# Vitis vinifera ABC transporter domain-containing protein (VIT_09s0002g05600)

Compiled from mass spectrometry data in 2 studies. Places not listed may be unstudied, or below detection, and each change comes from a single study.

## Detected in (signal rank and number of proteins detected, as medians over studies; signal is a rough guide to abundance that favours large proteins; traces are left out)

• berry skin; no. 220 of 1000 (1 study)
• berry skin (Vitis vinifera with Vitis labrusca); no. 230 of 820 (1 study)
• berry skin (Vitis vinifera with Vitis berlandieri with Vitis riparia); no. 280 of 1000 (1 study)
• young leaf; no. 450 of 2400 (1 study)
• young leaf (Vitis vinifera with Grapevine red blotch virus); no. 450 of 2400 (1 study)
• leaf (Vitis vinifera with Grapevine red blotch virus); no. 650 of 3000 (1 study)
• leaf; no. 730 of 2900 (1 study)
• leaf petiole (Vitis vinifera with Grapevine red blotch virus); no. 910 of 4000 (1 study)
• leaf petiole; no. 1200 of 3900 (1 study)